At3g21215 (AT3G21215 protein), Arabidopsis thaliana

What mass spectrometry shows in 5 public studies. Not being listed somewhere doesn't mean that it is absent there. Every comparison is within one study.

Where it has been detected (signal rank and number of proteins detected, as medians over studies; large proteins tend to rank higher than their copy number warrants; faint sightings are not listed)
seedling: #2700 of 6300 (2 studies, 2200 to 3200)
whole plant: #4200 of 10000 (1 study)

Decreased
carbon starvation vs control with carbon, in Arabidopsis thaliana Col-0 plants: 2.7x (n=4)
nitrogen starvation vs control with nitrogen, in Arabidopsis thaliana Col-0 plants: 2.2x (n=4)

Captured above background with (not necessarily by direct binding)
AtGRP7 RNA-bait pull-down vs empty beads, in pull-downs with beads from nucleoplasmic protein extract of Arabidopsis thaliana: 3.7x (n=4)